## TG 18:0_28:1

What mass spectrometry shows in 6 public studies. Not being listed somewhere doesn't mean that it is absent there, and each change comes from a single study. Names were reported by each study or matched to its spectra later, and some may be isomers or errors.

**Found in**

blood plasma (Homo sapiens)	3 studies
MCF-7 cells (Homo sapiens)	1 study
T-47D cells (Homo sapiens)	1 study
A549 cells (Homo sapiens)	1 study
liver (Mus musculus)	1 study

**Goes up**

NRF2 Neh4,5 mutant vs luciferase construct, both with doxycycline [human A549 lung cancer cells with doxycycline-inducible NRF2 shRNA and rescue construct]: 2× (n=4)
giredestrant plus palbociclib (7 days) vs DMSO [human MCF-7 breast cancer cells]: 2.2× (n=4)

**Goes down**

doxycycline vs no doxycycline, luciferase construct [human A549 lung cancer cells with doxycycline-inducible NRF2 shRNA and rescue construct]: 2× (n=4)
giredestrant plus palbociclib (7 days) vs DMSO [human T-47D breast cancer cells]: 1.7× (n=4)